# Sus scrofa NP_001163988.1 (actin, alpha cardiac muscle 1)

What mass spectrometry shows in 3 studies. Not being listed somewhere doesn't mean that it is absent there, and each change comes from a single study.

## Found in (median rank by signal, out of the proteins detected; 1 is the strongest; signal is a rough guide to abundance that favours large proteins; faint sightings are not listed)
  heart [#24 of 1300 (2 studies, 2 to 47)]
  skeletal muscle (upper arm) [#96 of 1600 (1 study)]
  skeletal muscle [#110 of 1800 (2 studies, 87 to 140)]
  skeletal muscle (thigh) [#120 of 1700 (1 study)]
  triceps brachii muscle [#310 of 950 (1 study)]
  maxillary alveolar bone [#220 of 430 (1 study)]
  mandibular alveolar bone [#270 of 400 (1 study)]
  biceps femoris muscle [#440 of 910 (1 study)]

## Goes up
  skeletal muscle of domestic pigs | DMD exon 52 deletion vs wild type, 4 months old | 5.1-fold (n=4)
  skeletal muscle of domestic pigs | DMD exon 52 deletion vs wild type, older than 6 months | 8.3-fold (n=2)